## mRpS16 Small ribosomal subunit protein bS16m in Drosophila melanogaster

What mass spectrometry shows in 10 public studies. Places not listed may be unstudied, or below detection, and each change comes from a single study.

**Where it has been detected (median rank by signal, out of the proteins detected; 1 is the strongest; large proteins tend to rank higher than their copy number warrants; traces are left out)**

  testis [rank 1500 of 5700 (1 study)]
  flight muscle [rank 990 of 2200 (1 study)]
  head [rank 2900 of 5800 (2 studies, 2500 to 3400)]
  S2R+ cells [rank 2700 of 4200 (1 study)]
  prepupa [rank 4600 of 6900 (1 study)]

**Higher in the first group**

  whole third instar Drosophila melanogaster larvae; heterozygous atg2 mutation vs mtDNA mutator alone: 1.9-fold (n=4)
  whole third instar Drosophila melanogaster larvae; heterozygous dilp1 mutation vs mtDNA mutator alone: 2.6-fold (n=4)

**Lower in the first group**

  dissected guts of adult male Drosophila melanogaster; P. entomophila infection (16 h) vs uninfected: 1.7-fold (n=5)
  whole third instar Drosophila melanogaster larvae; POLγ exonuclease-deficient mtDNA mutator vs tamas wild-type control: 2.1-fold (n=4)

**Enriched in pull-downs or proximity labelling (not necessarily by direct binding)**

  anti-GFP pull-downs from ovaries of transgenic Drosophila melanogaster flies; Hrp48-GFP pull-down vs GFP alone: quantified only in Hrp48 (n=3)
  anti-GFP pull-downs from ovaries of transgenic Drosophila melanogaster flies; Vasa-GFP pull-down vs GFP alone: quantified only in Vasa (n=3)
  oligo-dT polyA+ RNA pull-downs from Drosophila S2 cells; formaldehyde crosslinked vs non-crosslinked: 5.9-fold (n=3)